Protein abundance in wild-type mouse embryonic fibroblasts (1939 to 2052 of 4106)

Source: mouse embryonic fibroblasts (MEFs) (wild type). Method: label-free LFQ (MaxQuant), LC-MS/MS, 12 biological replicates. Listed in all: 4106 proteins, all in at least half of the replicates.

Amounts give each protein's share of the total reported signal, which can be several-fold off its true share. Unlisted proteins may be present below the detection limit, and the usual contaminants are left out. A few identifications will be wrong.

• Gcsh, Glycine cleavage system H protein, mitochondrial [Q91WK5]; 42 ppm
• Spag9, C-Jun-amino-terminal kinase-interacting protein 4 [Q58A65]; 41 ppm
• Hnrnph3, Heterogeneous nuclear ribonucleoprotein H3 [D3YWT1]; 41 ppm
• Rhog, Rho-related GTP-binding protein RhoG [P84096]; 41 ppm
• Nedd4l, E3 ubiquitin-protein ligase NEDD4-like [Q8CFI0]; 41 ppm
• Atad3a, ATPase family AAA domain-containing protein 3A [Q925I1]; 41 ppm
• Uqcrq, Cytochrome b-c1 complex subunit 8 [Q9CQ69]; 41 ppm
• Aspn, Asporin [Q99MQ4]; 41 ppm, found in 11 of 12
• Nub1, NEDD8 ultimate buster 1 [P54729]; 41 ppm
• Tut7, Terminal uridylyltransferase 7 [Q5BLK4]; 41 ppm
• Snrpb2, U2 small nuclear ribonucleoprotein B'' [Q9CQI7]; 41 ppm
• Nt5c2, Cytosolic purine 5'-nucleotidase [Q3V1L4]; 41 ppm
• Palm, Paralemmin-1 [Q9Z0P4]; 41 ppm
• Angptl2, Angiopoietin-related protein 2 [Q9R045]; 41 ppm
• Mov10, Putative helicase MOV-10 [P23249]; 41 ppm
• Ogfr, Opioid growth factor receptor [Q99PG2]; 41 ppm
• Chtop, Chromatin target of PRMT1 protein [Q9CY57]; 41 ppm
• Papss2, Bifunctional 3'-phosphoadenosine 5'-phosphosulfate synthase 2 [O88428]; 41 ppm
• Sympk, Symplekin [Q80X82]; 41 ppm
• Adh7, All-trans-retinol dehydrogenase [NAD(+)] ADH7 [Q64437]; 41 ppm
• Appl1, DCC-interacting protein 13-alpha [Q8K3H0]; 41 ppm
• Lztfl1, Leucine zipper transcription factor-like protein 1 [Q9JHQ5]; 41 ppm
• Ddx18, ATP-dependent RNA helicase DDX18 [Q8K363]; 41 ppm
• Abcb10, ATP-binding cassette sub-family B member 10, mitochondrial [Q9JI39]; 40 ppm
• Rida, 2-iminobutanoate/2-iminopropanoate deaminase [P52760]; 40 ppm
• Nxf1, Nuclear RNA export factor 1 [Q99JX7]; 40 ppm
• Usp4, Ubiquitin carboxyl-terminal hydrolase 4 [P35123]; 40 ppm
• Sumo1, Small ubiquitin-related modifier 1 [P63166]; 40 ppm
• Sf3b4, Splicing factor 3B subunit 4 [Q8QZY9]; 40 ppm
• Ppm1a, Protein phosphatase 1A [P49443]; 40 ppm
• Gbf1, Golgi-specific brefeldin A-resistance guanine nucleotide exchange factor 1 [Q6DFZ1]; 40 ppm
• Pin4, Peptidyl-prolyl cis-trans isomerase NIMA-interacting 4 [Q9CWW6]; 40 ppm
• Cacna2d1, Voltage-dependent calcium channel subunit alpha-2/delta-1 [O08532]; 40 ppm
• Psmg1, Proteasome assembly chaperone 1 [Q9JK23]; 40 ppm
• Rela, Transcription factor p65 [Q04207]; 40 ppm
• Glb1, Beta-galactosidase [P23780]; 40 ppm
• Dab2, Disabled homolog 2 [P98078]; 40 ppm
• Pfkp, ATP-dependent 6-phosphofructokinase, platelet type [Q9WUA3]; 40 ppm
• Gtpbp4, GTP-binding protein 4 [Q99ME9]; 40 ppm
• Prkab1, 5'-AMP-activated protein kinase subunit beta-1 [Q9R078]; 40 ppm
• Gsk3b, Glycogen synthase kinase-3 beta [Q9WV60]; 40 ppm
• Nup54, Nuclear pore complex protein Nup54 [Q8BTS4]; 40 ppm
• Fblim1, Filamin-binding LIM protein 1 [Q71FD7]; 40 ppm
• Dpm1, Dolichol-phosphate mannosyltransferase subunit 1 [O70152]; 40 ppm
• Fam3c, Protein FAM3C [Q91VU0]; 39 ppm
• Cwc15, Spliceosome-associated protein CWC15 homolog [Q9JHS9]; 39 ppm
• Ubl4a, Ubiquitin-like protein 4A [P21126]; 39 ppm
• Snx18, Sorting nexin-18 [Q91ZR2]; 39 ppm
• Ccdc102a, Coiled-coil domain-containing protein 102A [Q3TMW1]; 39 ppm
• Ndufa12, NADH dehydrogenase [ubiquinone] 1 alpha subcomplex subunit 12 [Q7TMF3]; 39 ppm
• Fig4, Polyphosphoinositide phosphatase [Q91WF7]; 39 ppm
• Ythdf2, YTH domain-containing family protein 2 [Q91YT7]; 39 ppm
• Atxn2, Ataxin-2 [O70305]; 39 ppm
• Xpot, Exportin-T [Q9CRT8]; 39 ppm
• Plp2, Proteolipid protein 2 [Q9R1Q7]; 39 ppm, found in 11 of 12
• Gm2a, Ganglioside GM2 activator [Q60648]; 39 ppm
• Afdn, Afadin [Q9QZQ1]; 39 ppm
• Prune1, Exopolyphosphatase PRUNE1 [Q8BIW1]; 39 ppm
• Polr2h, DNA-directed RNA polymerases I, II, and III subunit RPABC3 [Q923G2]; 39 ppm
• Ociad1, OCIA domain-containing protein 1 [Q9CRD0]; 39 ppm
• Dhrs4, Dehydrogenase/reductase SDR family member 4 [Q99LB2]; 39 ppm
• Smarcb1, SWI/SNF-related matrix-associated actin-dependent regulator of chromatin subfamily B member 1 [Q9Z0H3]; 39 ppm
• Ppm1f, Protein phosphatase 1F [Q8CGA0]; 39 ppm
• Spart, Spartin [Q8R1X6]; 39 ppm
• Cul2, Cullin-2 [Q9D4H8]; 39 ppm
• Pes1, Pescadillo homolog [Q9EQ61]; 39 ppm
• Cyp20a1, Cytochrome P450 20A1 [Q8BKE6]; 38 ppm
• Rbm22, Pre-mRNA-splicing factor RBM22 [Q8BHS3]; 38 ppm
• Strn, Striatin [O55106]; 38 ppm
• Polr2c, DNA-directed RNA polymerase II subunit RPB3 [P97760]; 38 ppm
• Igbp1, Immunoglobulin-binding protein 1 [Q61249]; 38 ppm
• Golga3, Golgin subfamily A member 3 [P55937]; 38 ppm
• Commd3, COMM domain-containing protein 3 [Q63829]; 38 ppm
• Wdr77, Methylosome protein WDR77 [Q99J09]; 38 ppm
• Samd9l, Sterile alpha motif domain-containing protein 9-like [Q69Z37]; 38 ppm, found in 10 of 12
• Ldhb, L-lactate dehydrogenase B chain [P16125]; 38 ppm
• Micos13, MICOS complex subunit MIC13 [Q8R404]; 38 ppm
• Ndufs4, NADH dehydrogenase [ubiquinone] iron-sulfur protein 4, mitochondrial [Q9CXZ1]; 38 ppm
• Ccn2, CCN family member 2 [P29268]; 38 ppm
• Fkbp7, Peptidyl-prolyl cis-trans isomerase FKBP7 [O54998]; 38 ppm
• Nf1, Neurofibromin [Q04690]; 38 ppm, found in 9 of 12
• Pdhx, Pyruvate dehydrogenase protein X component, mitochondrial [Q8BKZ9]; 38 ppm
• Csk, Tyrosine-protein kinase CSK [P41241]; 38 ppm
• Arih1, E3 ubiquitin-protein ligase ARIH1 [Q9Z1K5]; 38 ppm
• Cab39, Calcium-binding protein 39 [Q06138]; 38 ppm
• Specc1, Cytospin-B [Q5SXY1]; 38 ppm
• Hdac2, Histone deacetylase 2 [P70288]; 38 ppm
• Srp14, Signal recognition particle 14 kDa protein [P16254]; 37 ppm
• Map3k20, Mitogen-activated protein kinase kinase kinase 20 [Q9ESL4]; 37 ppm
• Ap3m1, AP-3 complex subunit mu-1 [Q9JKC8]; 37 ppm
• Washc4, WASH complex subunit 4 [Q3UMB9]; 37 ppm
• Sh3glb2, Endophilin-B2 [Q8R3V5]; 37 ppm
• H6pd, GDH/6PGL endoplasmic bifunctional protein [Q8CFX1]; 37 ppm
• Rap2c, Ras-related protein Rap-2c [Q8BU31]; 37 ppm
• Rcc1l, RCC1-like G exchanging factor-like protein [Q9CYF5]; 37 ppm, found in 7 of 12
• Kif2a, Kinesin-like protein KIF2A [P28740]; 37 ppm
• Pmvk, Phosphomevalonate kinase [Q9D1G2]; 37 ppm
• Rwdd1, RWD domain-containing protein 1 [Q9CQK7]; 37 ppm
• Pdlim2, PDZ and LIM domain protein 2 [Q8R1G6]; 37 ppm
• Pura, Transcriptional activator protein Pur-alpha [P42669]; 37 ppm
• Mob1a/Mob1b, MOB kinase activator 1A [Q921Y0]; 37 ppm
• Crat, Carnitine O-acetyltransferase [P47934]; 37 ppm
• Hpcal1, Hippocalcin-like protein 1 [P62748]; 37 ppm
• Armc6, Armadillo repeat-containing protein 6 [Q8BNU0]; 37 ppm
• Stom, Stomatin [P54116]; 37 ppm
• Ccs, Copper chaperone for superoxide dismutase [Q9WU84]; 37 ppm
• Map2k4, Dual specificity mitogen-activated protein kinase kinase 4 [P47809]; 37 ppm
• Ptges2, Prostaglandin E synthase 2 [Q8BWM0]; 37 ppm
• Pds5a, Sister chromatid cohesion protein PDS5 homolog A [Q6A026]; 37 ppm
• Baiap2, BAR/IMD domain-containing adapter protein 2 [Q8BKX1]; 37 ppm
• Emc2, ER membrane protein complex subunit 2 [Q9CRD2]; 37 ppm
• Cobll1, Cordon-bleu protein-like 1 [Q3UMF0]; 37 ppm
• Bola2, BolA-like protein 2 [Q8BGS2]; 37 ppm
• Lamtor5, Ragulator complex protein LAMTOR5 [Q9D1L9]; 37 ppm